# PP_2449 SPOR domain-containing protein in Pseudomonas putida

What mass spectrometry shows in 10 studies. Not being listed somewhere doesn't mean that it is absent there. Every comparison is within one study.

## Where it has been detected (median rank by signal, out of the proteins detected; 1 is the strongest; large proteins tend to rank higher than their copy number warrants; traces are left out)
- cultured cells: no. 1300 of 2000 (10 studies, middle half 1200 to 1300)

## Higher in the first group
- engineered Pseudomonas putida KT2440 strain grown in M9 minimal medium; L-malate added to D-alanine vs D-alanine alone: 1.9× (n=3)

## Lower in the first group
- engineered Pseudomonas putida KT2440 strain grown in M9 minimal medium; p-coumarate added to D-alanine and L-malate vs D-alanine and L-malate alone: 1.5× (n=3)